## HTH-type transcriptional regulator PrtR (prtR), Pseudomonas aeruginosa

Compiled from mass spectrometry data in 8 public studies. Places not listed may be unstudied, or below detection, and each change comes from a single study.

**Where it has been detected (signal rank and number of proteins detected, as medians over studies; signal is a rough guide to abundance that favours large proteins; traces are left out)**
cultured cells (Pseudomonas aeruginosa with Pseudomonas phage phiKZ) [rank 920 of 2700 (1 study)]
cultured cells (Pseudomonas aeruginosa with Pseudomonas phage WCHPA-P1) [rank 1400 of 3400 (1 study)]
cultured cells [rank 2500 of 3800 (6 studies, 860 to 2700)]

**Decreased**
oxaborole-resistant mutant 5 vs wild type [Pseudomonas aeruginosa cultured in LB medium to early stationary phase]: 1.7-fold (n=4)
oxaborole-resistant mutant 7 vs wild type [Pseudomonas aeruginosa cultured in LB medium to early stationary phase]: 1.7-fold (n=4)
oxaborole-resistant mutant 10 vs wild type [Pseudomonas aeruginosa cultured in LB medium to early stationary phase]: 2-fold (n=4)
oxaborole-resistant mutant 11 vs wild type [Pseudomonas aeruginosa cultured in LB medium to early stationary phase]: 2-fold (n=4)